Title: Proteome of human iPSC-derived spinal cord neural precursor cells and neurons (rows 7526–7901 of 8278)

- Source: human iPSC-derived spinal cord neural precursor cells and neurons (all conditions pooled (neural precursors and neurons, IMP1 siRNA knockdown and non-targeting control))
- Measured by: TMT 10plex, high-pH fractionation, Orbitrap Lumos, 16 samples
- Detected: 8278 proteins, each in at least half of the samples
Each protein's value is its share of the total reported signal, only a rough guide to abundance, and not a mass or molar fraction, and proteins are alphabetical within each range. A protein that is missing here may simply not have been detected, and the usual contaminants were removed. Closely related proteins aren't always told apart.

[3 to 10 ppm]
- ACTMAP (Actin maturation protease)
- ADAMTS16 (A disintegrin and metalloproteinase with thrombospondin motifs 16)
- ADARB1 (Double-stranded RNA-specific editase 1)
- ADCY3 (Adenylate cyclase type 3)
- AFF1 (AF4/FMR2 family member 1)
- AGT (Angiotensinogen)
- ALAS1 (5-aminolevulinate synthase, non-specific, mitochondrial)
- ALKBH7 (Alpha-ketoglutarate-dependent dioxygenase alkB homolog 7, mitochondrial)
- AMMECR1L (AMMECR1-like protein)
- ANKRD13D (Ankyrin repeat domain-containing protein 13D)
- ANKRD6 (Ankyrin repeat domain-containing protein 6)
- AP4B1 (AP-4 complex subunit beta-1)
- APBA3 (Amyloid-beta A4 precursor protein-binding family A member 3)
- ARHGAP28 (Rho GTPase-activating protein 28)
- ARHGEF10 (Rho guanine nucleotide exchange factor 10)
- ARL5A (ADP-ribosylation factor-like protein 5A)
- ATF1 (Cyclic AMP-dependent transcription factor ATF-1)
- ATF6 (Cyclic AMP-dependent transcription factor ATF-6 alpha)
- ATP11B (Phospholipid-transporting ATPase IF)
- ATP23 (Mitochondrial inner membrane protease ATP23 homolog)
- ATP9B (Probable phospholipid-transporting ATPase IIB)
- ATRAID (All-trans retinoic acid-induced differentiation factor)
- ATRNL1 (Attractin-like protein 1)
- B4GALT3 (Beta-1,4-galactosyltransferase 3)
- BBC3 (Bcl-2-binding component 3, isoforms 1/2)
- BCL11B (B-cell lymphoma/leukemia 11B)
- BMPR1A (Bone morphogenetic protein receptor type-1A)
- BTG1 (Protein BTG1)
- C1QL1 (C1q-related factor)
- C4B (Complement C4-B)
- CA8 (Carbonic anhydrase-related protein)
- CACNA1E (Voltage-dependent R-type calcium channel subunit alpha-1E)
- CASP2 (Caspase-2)
- CASP7 (Caspase-7)
- CAV1 (Caveolin-1)
- CBR3 (Carbonyl reductase [NADPH] 3)
- CCDC106 (Coiled-coil domain-containing protein 106)
- CCDC184 (Coiled-coil domain-containing protein 184)
- CENPVL3 (Centromere protein V-like protein 3)
- CEP44 (Centrosomal protein of 44 kDa)
- CEP63 (Centrosomal protein of 63 kDa)
- CEP76 (Centrosomal protein of 76 kDa)
- CERCAM (Inactive glycosyltransferase 25 family member 3)
- CERK (Ceramide kinase)
- CHFR (E3 ubiquitin-protein ligase CHFR)
- CHURC1 (Protein Churchill)
- CIB1 (Calcium and integrin-binding protein 1)
- CIBAR1 (CBY1-interacting BAR domain-containing protein 1)
- CILP2 (Cartilage intermediate layer protein 2)
- CKAP2 (Cytoskeleton-associated protein 2)
- CLN3 (Battenin)
- CLTCL1 (Clathrin heavy chain 2)
- CNR1 (Cannabinoid receptor 1)
- CNTN6 (Contactin-6)
- COA4 (Cytochrome c oxidase assembly factor 4 homolog, mitochondrial)
- COL14A1 (Collagen alpha-1(XIV) chain)
- COL20A1 (Collagen alpha-1(XX) chain)
- COL23A1 (Collagen alpha-1(XXIII) chain)
- COL6A2 (Collagen alpha-2(VI) chain)
- CRB1 (Protein crumbs homolog 1)
- CRCP (DNA-directed RNA polymerase III subunit RPC9)
- CREB5 (Cyclic AMP-responsive element-binding protein 5)
- CRPPA (D-ribitol-5-phosphate cytidylyltransferase)
- CRTC2 (CREB-regulated transcription coactivator 2)
- CRYBG3 (Very large A-kinase anchor protein)
- CSMD3 (CUB and sushi domain-containing protein 3)
- CSPG5 (Chondroitin sulfate proteoglycan 5)
- CTC1 (CST complex subunit CTC1)
- CUX2 (Homeobox protein cut-like 2)
- DAB1 (Disabled homolog 1)
- DAPK3 (Death-associated protein kinase 3)
- DCHS2 (Protocadherin-23)
- DEGS1 (Sphingolipid delta(4)-desaturase DES1)
- DENND6A (Protein DENND6A)
- DHRSX (Polyprenol dehydrogenase)
- DHX33 (ATP-dependent RNA helicase DHX33)
- DLG2 (Disks large homolog 2)
- DTHD1 (Death domain-containing protein 1)
- DTX3L (E3 ubiquitin-protein ligase DTX3L)
- E2F5 (Transcription factor E2F5)
- EBF2 (Transcription factor COE2)
- EDEM2 (ER degradation-enhancing alpha-mannosidase-like protein 2)
- EDRF1 (Erythroid differentiation-related factor 1)
- EEF1AKMT2 (EEF1A lysine methyltransferase 2)
- EIF1B (Eukaryotic translation initiation factor 1b)
- ELAC1 (Zinc phosphodiesterase ELAC protein 1)
- ENPP2 (Autotaxin)
- EPB41L4B (Band 4.1-like protein 4B)
- EPG5 (Ectopic P granules protein 5 homolog)
- EPHB4 (Ephrin type-B receptor 4)
- ERO1B (ERO1-like protein beta)
- FAHD2B (Oxaloacetate tautomerase FAHD2B, mitochondrial)
- FAM110A (Protein FAM110A)
- FAM118A (Protein FAM118A)
- FAM135A (Protein FAM135A)
- FAM181B (Protein FAM181B)
- FAM53C (Protein FAM53C)
- FBXL15 (F-box/LRR-repeat protein 15)
- FBXL17 (F-box/LRR-repeat protein 17)
- FBXL7 (F-box/LRR-repeat protein 7)
- FBXO10 (F-box only protein 10)
- FBXO44 (F-box only protein 44)
- FGF1 (Fibroblast growth factor 1)
- FGFR1 (Fibroblast growth factor receptor 1)
- FGFR3 (Fibroblast growth factor receptor 3)
- FIZ1 (Flt3-interacting zinc finger protein 1)
- FNIP2 (Folliculin-interacting protein 2)
- FOXP1 (Forkhead box protein P1)
- FRMD3 (FERM domain-containing protein 3)
- FUT9 (4-galactosyl-N-acetylglucosaminide 3-alpha-L-fucosyltransferase 9)
- GABBR2 (Gamma-aminobutyric acid type B receptor subunit 2)
- GABRB3 (Gamma-aminobutyric acid receptor subunit beta-3)
- GDF3 (Growth/differentiation factor 3)
- GDPGP1 (GDP-D-glucose phosphorylase 1)
- GEMIN7 (Gem-associated protein 7)
- GFOD1 (Glucose-fructose oxidoreductase domain-containing protein 1)
- GLB1L (Beta-galactosidase-1-like protein)
- GPBP1 (Vasculin)
- GPR108 (Protein GPR108)
- GPRASP3 (G protein-coupled receptor associated sorting protein 3)
- GRIK2 (Glutamate receptor ionotropic, kainate 2)
- GSTM4 (Glutathione S-transferase Mu 4)
- GZF1 (GDNF-inducible zinc finger protein 1)
- HACD2 (Very-long-chain (3R)-3-hydroxyacyl-CoA dehydratase 2)
- HEPACAM (Hepatic and glial cell adhesion molecule)
- HEPH (Hephaestin)
- HERPUD2 (Homocysteine-responsive endoplasmic reticulum-resident ubiquitin-like domain member 2 protein)
- HNMT (Histamine N-methyltransferase)
- HPS3 (BLOC-2 complex member HPS3)
- HSPA1L (Heat shock 70 kDa protein 1-like)
- IFNAR1 (Interferon alpha/beta receptor 1)
- IFRD1 (Interferon-related developmental regulator 1)
- IGSF11 (Immunoglobulin superfamily member 11)
- IKZF4 (Zinc finger protein Eos)
- IQSEC3 (IQ motif and SEC7 domain-containing protein 3)
- IREB2 (Iron-responsive element-binding protein 2)
- IRS2 (Insulin receptor substrate 2)
- ITGA8 (Integrin alpha-8)
- ITIH5 (Inter-alpha-trypsin inhibitor heavy chain H5)
- ITPR1 (Inositol 1,4,5-trisphosphate-gated calcium channel ITPR1)
- ITSN2 (Intersectin-2)
- JADE1 (Protein Jade-1)
- KATNA1 (Katanin p60 ATPase-containing subunit A1)
- KCND2 (A-type voltage-gated potassium channel KCND2)
- KCNMA1 (Calcium-activated potassium channel subunit alpha-1)
- KCTD10 (BTB/POZ domain-containing adapter for CUL3-mediated RhoA degradation protein 3)
- KCTD7 (BTB/POZ domain-containing protein KCTD7)
- KIAA0753 (Protein moonraker)
- KIF20A (Kinesin-like protein KIF20A)
- KIF9 (Kinesin-like protein KIF9)
- KIFC3 (Kinesin-like protein KIFC3)
- KLHL36 (Kelch-like protein 36)
- L3MBTL2 (Lethal(3)malignant brain tumor-like protein 2)
- LDAF1 (Lipid droplet assembly factor 1)
- LDLRAP1 (Low density lipoprotein receptor adapter protein 1)
- LHFPL6 (LHFPL tetraspan subfamily member 6 protein)
- LMF1 (Lipase maturation factor 1)
- LMLN (Leishmanolysin-like peptidase)
- LOXL3 (Lysyl oxidase homolog 3)
- LRIG3 (Leucine-rich repeats and immunoglobulin-like domains protein 3)
- LRRN2 (Leucine-rich repeat neuronal protein 2)
- LUM (Lumican)
- LXN (Latexin)
- MAB21L1 (Putative nucleotidyltransferase MAB21L1)
- MAP7 (Ensconsin)
- MAPKAPK3 (MAP kinase-activated protein kinase 3)
- MAPKBP1 (Mitogen-activated protein kinase-binding protein 1)
- MDGA1 (MAM domain-containing glycosylphosphatidylinositol anchor protein 1)
- MED21 (Mediator of RNA polymerase II transcription subunit 21)
- MED31 (Mediator of RNA polymerase II transcription subunit 31)
- MERTK (Tyrosine-protein kinase Mer)
- MFAP3 (Microfibril-associated glycoprotein 3)
- MFSD8 (Major facilitator superfamily domain-containing protein 8)
- MGAT1 (Alpha-1,3-mannosyl-glycoprotein 2-beta-N-acetylglucosaminyltransferase)
- MGAT2 (Alpha-1,6-mannosyl-glycoprotein 2-beta-N-acetylglucosaminyltransferase)
- MIGA1 (Mitoguardin 1)
- MMP16 (Matrix metalloproteinase-16)
- MMP2 (72 kDa type IV collagenase)
- MOCS2 (Molybdopterin synthase catalytic subunit)
- MON1A (Vacuolar fusion protein MON1 homolog A)
- MORN4 (MORN repeat-containing protein 4)
- MRM1 (rRNA methyltransferase 1, mitochondrial)
- MT-CYB (Cytochrome b)
- MTFP1 (Mitochondrial fission process protein 1)
- MTFR1 (Mitochondrial fission regulator 1)
- MTIF3 (Translation initiation factor IF-3, mitochondrial)
- MYADM (Myeloid-associated differentiation marker)
- MYORG (Myogenesis-regulating glycosidase)
- MYSM1 (Deubiquitinase MYSM1)
- NAGPA (N-acetylglucosamine-1-phosphodiester alpha-N-acetylglucosaminidase)
- NCOA3 (Nuclear receptor coactivator 3)
- NDFIP2 (NEDD4 family-interacting protein 2)
- NDUFAF8 (NADH dehydrogenase [ubiquinone] 1 alpha subcomplex assembly factor 8)
- NEK6 (Serine/threonine-protein kinase Nek6)
- NETO2 (Neuropilin and tolloid-like protein 2)
- NFIC (Nuclear factor 1 C-type)
- NHSL2 (NHS-like protein 2)
- NOL12 (Nucleolar protein 12)
- NPR2 (Atrial natriuretic peptide receptor 2)
- NR3C1 (Glucocorticoid receptor)
- NSMF (NMDA receptor synaptonuclear signaling and neuronal migration factor)
- NTRK3 (NT-3 growth factor receptor)
- OLIG2 (Oligodendrocyte transcription factor 2)
- OSBP2 (Oxysterol-binding protein 2)
- OSBPL3 (Oxysterol-binding protein-related protein 3)
- OTUD7A (OTU domain-containing protein 7A)
- PANK1 (Pantothenate kinase 1)
- PAX2 (Paired box protein Pax-2)
- PCDHB14 (Protocadherin beta-14)
- PCDHGA10 (Protocadherin gamma-A10)
- PCDHGB7 (Protocadherin gamma-B7)
- PCDHGC3 (Protocadherin gamma-C3)
- PCMTD1 (Protein-L-isoaspartate O-methyltransferase domain-containing protein 1)
- PCP4L1 (Purkinje cell protein 4-like protein 1)
- PCSK2 (Neuroendocrine convertase 2)
- PDIK1L (Serine/threonine-protein kinase PDIK1L)
- PEX16 (Peroxisomal membrane protein PEX16)
- PFKFB3 (6-phosphofructo-2-kinase/fructose-2,6-bisphosphatase 3)
- PFKFB4 (6-phosphofructo-2-kinase/fructose-2,6-bisphosphatase 4)
- PHACTR3 (Phosphatase and actin regulator 3)
- PHF20 (PHD finger protein 20)
- PIGX (GPI alpha-1,4-mannosyltransferase I, stabilizing subunit)
- PIK3CD (Phosphatidylinositol 4,5-bisphosphate 3-kinase catalytic subunit delta isoform)
- PKIG (cAMP-dependent protein kinase inhibitor gamma)
- PKP4 (Plakophilin-4)
- PLEKHB2 (Pleckstrin homology domain-containing family B member 2)
- PLEKHG2 (Pleckstrin homology domain-containing family G member 2)
- PLEKHM3 (Pleckstrin homology domain-containing family M member 3)
- PLIN2 (Perilipin-2)
- PLPPR2 (Phospholipid phosphatase-related protein type 2)
- POLE4 (DNA polymerase epsilon subunit 4)
- POLR3H (DNA-directed RNA polymerase III subunit RPC8)
- POLR3K (DNA-directed RNA polymerase III subunit RPC10)
- PORCN (Protein-serine O-palmitoleoyltransferase porcupine)
- POU3F4 (POU domain, class 3, transcription factor 4)
- PPIP5K1 (Inositol hexakisphosphate and diphosphoinositol-pentakisphosphate kinase 1)
- PPTC7 (Protein phosphatase PTC7 homolog)
- PRKCH (Protein kinase C eta type)
- PTOV1 (Prostate tumor-overexpressed gene 1 protein)
- PTPRN (Receptor-type tyrosine-protein phosphatase-like N)
- PTX3 (Pentraxin-related protein PTX3)
- PYGO2 (Pygopus homolog 2)
- RAB15 (Ras-related protein Rab-15)
- RADIL (Ras-associating and dilute domain-containing protein)
- REPS2 (RalBP1-associated Eps domain-containing protein 2)
- REXO1 (RNA exonuclease 1 homolog)
- RFX7 (DNA-binding protein RFX7)
- RHOC (Rho-related GTP-binding protein RhoC)
- RIC3 (Protein RIC-3)
- RIMKLB (Beta-citrylglutamate synthase B)
- RLIM (E3 ubiquitin-protein ligase RLIM)
- RNF139 (E3 ubiquitin-protein ligase RNF139)
- RNF149 (E3 ubiquitin-protein ligase RNF149)
- ROR2 (Tyrosine-protein kinase transmembrane receptor ROR2)
- RPAP2 (Putative RNA polymerase II subunit B1 CTD phosphatase RPAP2)
- RPIA (Ribose-5-phosphate isomerase)
- RRN3 (RNA polymerase I-specific transcription initiation factor RRN3)
- RTTN (Rotatin)
- S1PR1 (Sphingosine 1-phosphate receptor 1)
- SAC3D1 (SAC3 domain-containing protein 1)
- SCARB1 (Scavenger receptor class B member 1)
- SCGB1A1 (Uteroglobin)
- SCMH1 (Polycomb protein SCMH1)
- SEC22A (Vesicle-trafficking protein SEC22a)
- SELENOM (Selenoprotein M)
- SEMA6C (Semaphorin-6C)
- SERGEF (Secretion-regulating guanine nucleotide exchange factor)
- SETD5 (Histone-lysine N-methyltransferase SETD5)
- SH2B2 (SH2B adapter protein 2)
- SIK2 (Serine/threonine-protein kinase SIK2)
- SKA3 (Spindle and kinetochore-associated protein 3)
- SLC11A2 (Natural resistance-associated macrophage protein 2)
- SLC18A3 (Vesicular acetylcholine transporter)
- SLC18B1 (MFS-type transporter SLC18B1)
- SLC25A40 (Mitochondrial glutathione transporter SLC25A40)
- SLC25A44 (Solute carrier family 25 member 44)
- SLC35A3 (UDP-N-acetylglucosamine transporter)
- SLC35A5 (UDP-sugar transporter protein SLC35A5)
- SLC35C1 (GDP-fucose transporter 1)
- SLC35E2B (Solute carrier family 35 member E2B)
- SLC35F1 (Solute carrier family 35 member F1)
- SLC38A2 (Sodium-coupled neutral amino acid symporter 2)
- SLC45A1 (Proton-associated sugar transporter A)
- SLC5A3 (Sodium/myo-inositol cotransporter)
- SLC67A1 (Solute carrier family 67 member A1)
- SLC6A6 (Sodium- and chloride-dependent taurine transporter)
- SLC9A1 (Sodium/hydrogen exchanger 1)
- SLX9 (Ribosome biogenesis protein SLX9 homolog)
- SNN (Stannin)
- SPEG (Striated muscle preferentially expressed protein kinase)
- SSBP4 (Single-stranded DNA-binding protein 4)
- ST3GAL2 (CMP-N-acetylneuraminate-beta-galactosamide-alpha-2,3-sialyltransferase 2)
- ST8SIA2 (Alpha-2,8-sialyltransferase 8B)
- STARD10 (START domain-containing protein 10)
- STBD1 (Starch-binding domain-containing protein 1)
- STEAP3 (Metalloreductase STEAP3)
- STK3 (Serine/threonine-protein kinase 3)
- SULT4A1 (Sulfotransferase 4A1)
- SUSD1 (Sushi domain-containing protein 1)
- SUSD2 (Sushi domain-containing protein 2)
- SYNGAP1 (Ras/Rap GTPase-activating protein SynGAP)
- SYNGR2 (Synaptogyrin-2)
- SYNPO (Synaptopodin)
- SYT17 (Synaptotagmin-17)
- SYT5 (Synaptotagmin-5)
- TAPBP (Tapasin)
- TBC1D14 (TBC1 domain family member 14)
- TBC1D2B (TBC1 domain family member 2B)
- TCF4 (Transcription factor 4)
- TCF7L1 (Transcription factor 7-like 1)
- TEAD3 (Transcriptional enhancer factor TEF-5)
- TEX30 (Testis-expressed protein 30)
- TFE3 (Transcription factor E3)
- TGFB2 (Transforming growth factor beta-2 proprotein)
- TIMP1 (Metalloproteinase inhibitor 1)
- TMCO6 (Transmembrane and coiled-coil domain-containing protein 6)
- TMEM108 (Transmembrane protein 108)
- TMEM135 (Transmembrane protein 135)
- TMEM168 (Transmembrane protein 168)
- TMEM208 (Transmembrane protein 208)
- TMEM237 (Transmembrane protein 237)
- TMEM53 (Transmembrane protein 53)
- TMEM59 (Transmembrane protein 59)
- TMUB2 (Transmembrane and ubiquitin-like domain-containing protein 2)
- TNRC6A (Trinucleotide repeat-containing gene 6A protein)
- TOR2A (Prosalusin)
- TRABD (TraB domain-containing protein)
- TREX1 (Three-prime repair exonuclease 1)
- TRIM16 (Tripartite motif-containing protein 16)
- TRIM59 (Tripartite motif-containing protein 59)
- TRIM65 (E3 ubiquitin-protein ligase TRIM65)
- TRIM68 (E3 ubiquitin-protein ligase TRIM68)
- TRMT61A (tRNA (adenine(58)-N(1))-methyltransferase catalytic subunit TRMT61A)
- TRPM4 (Transient receptor potential cation channel subfamily M member 4)
- TRUB2 (Pseudouridylate synthase TRUB2, mitochondrial)
- TSEN15 (tRNA-splicing endonuclease subunit Sen15)
- TTC9B (Tetratricopeptide repeat protein 9B)
- TUBE1 (Tubulin epsilon chain)
- TVP23C (Golgi apparatus membrane protein TVP23 homolog C)
- TXLNB (Beta-taxilin)
- TYK2 (Non-receptor tyrosine-protein kinase TYK2)
- UBE2E2 (Ubiquitin-conjugating enzyme E2 E2)
- UBE2S (Ubiquitin-conjugating enzyme E2 S)
- UCK1 (Uridine-cytidine kinase 1)
- UNC80 (Protein unc-80 homolog)
- UNC93B1 (Protein unc-93 homolog B1)
- UNKL (Putative E3 ubiquitin-protein ligase UNKL)
- USP28 (Ubiquitin carboxyl-terminal hydrolase 28)
- USP9Y (Ubiquitin carboxyl-terminal hydrolase 9Y)
- UXS1 (UDP-glucuronic acid decarboxylase 1)
- VPS54 (Vacuolar protein sorting-associated protein 54)
- WDR73 (Integrator complex assembly factor WDR73)
- WHR1 (Winged helix repair factor 1)
- ZBED3 (Zinc finger BED domain-containing protein 3)
- ZBTB18 (Zinc finger and BTB domain-containing protein 18)
- ZBTB4 (Zinc finger and BTB domain-containing protein 4)
- ZBTB41 (Zinc finger and BTB domain-containing protein 41)
- ZBTB5 (Zinc finger and BTB domain-containing protein 5)
- ZC3H10 (Zinc finger CCCH domain-containing protein 10)
- ZCCHC9 (Zinc finger CCHC domain-containing protein 9)
- ZDHHC6 (Palmitoyltransferase ZDHHC6)
- ZDHHC9 (Palmitoyltransferase ZDHHC9)
- ZHX3 (Zinc fingers and homeoboxes protein 3)
- ZNF184 (Zinc finger protein 184)
- ZNF260 (Zinc finger protein 260)
- ZNF3 (Zinc finger protein 3)
- ZNF414 (Zinc finger protein 414)
- ZNF655 (Zinc finger protein 655)
- ZNF696 (Zinc finger protein 696)
- ZNF703 (Zinc finger protein 703)
- ZNF724 (Zinc finger protein 724)
- ZNF737 (Zinc finger protein 737)
- ZNF783 (Zinc finger protein 783)
- ZNFX1 (NFX1-type zinc finger-containing protein 1)
- ZNRF1 (E3 ubiquitin-protein ligase ZNRF1)
- ZSCAN2 (Zinc finger and SCAN domain-containing protein 2)